# Proteasome subunit alpha type-3, putative (PF3D7_0317000) in Plasmodium falciparum

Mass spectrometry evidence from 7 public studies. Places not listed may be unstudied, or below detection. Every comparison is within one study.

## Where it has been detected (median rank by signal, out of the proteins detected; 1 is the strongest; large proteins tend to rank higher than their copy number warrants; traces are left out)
* asexual blood stage (Plasmodium falciparum with Homo sapiens)	rank 380 of 5900 (1 study)
* stage V gametocytes	rank 280 of 2300 (1 study)
* cultured cells	rank 520 of 3800 (2 studies, 470 to 570)
* cultured cells (Plasmodium falciparum with Homo sapiens)	rank 550 of 2500 (1 study)
* gametocytes	rank 1300 of 4300 (1 study)

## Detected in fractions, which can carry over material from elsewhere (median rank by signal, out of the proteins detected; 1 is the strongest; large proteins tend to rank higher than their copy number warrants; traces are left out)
* gametocytes, 25-35% sucrose fraction	rank 450 of 1600 (1 study)

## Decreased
* GID2 knockout vs wild type — Plasmodium falciparum parasites in cultured human red blood cells, whole cell lysate — 1.5× (n=5)

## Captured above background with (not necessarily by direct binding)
* PfSAMS-GFP-BirA pull-down vs wild-type NF54 control pull-down — streptavidin pull-downs from schizont-stage Plasmodium falciparum NF54 parasites cultured in human erythrocytes — 4.7× (n=3)